Title: imph-1 IMP Homolog, Caenorhabditis elegans

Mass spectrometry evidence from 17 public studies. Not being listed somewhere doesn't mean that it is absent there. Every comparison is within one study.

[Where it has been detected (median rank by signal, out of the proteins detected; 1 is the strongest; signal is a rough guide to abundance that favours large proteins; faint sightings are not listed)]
- whole animal — rank 750 of 4700 (4 studies, 600 to 1000)
- gonad — rank 640 of 2500 (1 study)
- young adult — rank 920 of 4900 (1 study)
- whole body — rank 990 of 3500 (2 studies, 920 to 1100)
- whole worm — rank 750 of 1400 (1 study)
- whole organism — rank 1500 of 4300 (4 studies, 940 to 1700)
- adult worm — rank 1100 of 2100 (1 study)
- intestine — rank 1400 of 2100 (1 study)

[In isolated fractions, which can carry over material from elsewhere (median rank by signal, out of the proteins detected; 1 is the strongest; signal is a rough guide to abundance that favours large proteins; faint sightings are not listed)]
- whole animal, insoluble fraction — rank 780 of 3900 (1 study)
- whole-animal lysate, insoluble fraction — rank 760 of 2700 (1 study)
- whole-animal lysate, soluble fraction — rank 980 of 4000 (1 study)

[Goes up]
- added Hsp16.2 vs no added chaperone — insoluble fraction of lysate from non-synchronized hsp-17 deletion Caenorhabditis elegans heated at 37 °C — 2.5× (n=4)
- added Sip1 vs no added chaperone — insoluble fraction of lysate from non-synchronized hsp-17 deletion Caenorhabditis elegans heated at 37 °C — 1.7× (n=4)

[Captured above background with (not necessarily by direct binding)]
- gld-1::gfp mRNA pulldown vs no-target control — RNA pull-downs from UV-crosslinked young adult Caenorhabditis elegans lysates — quantified only in gld-1::gfp mRNA (n=3)
- UV-crosslinked vs non-crosslinked oligo(dT) capture, wild type — oligo(dT) pull-downs from young adult wild-type Caenorhabditis elegans worms — 14× (n=2)
- UV-crosslinked vs non-crosslinked oligo(dT) capture, vhl-1(ok161) mutant — oligo(dT) pull-downs from young adult vhl-1(ok161) mutant Caenorhabditis elegans worms — 7.4× (n=2)

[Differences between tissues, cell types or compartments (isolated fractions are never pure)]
- gonad vs intestine, single-worm tissue — Caenorhabditis elegans — 6.7× higher (n=6)
- gonad vs intestine, tissue pooled from five worms — Caenorhabditis elegans — 2.7× higher (n=4)
- gonad vs intestine — Caenorhabditis elegans — 7.1× higher (n=3)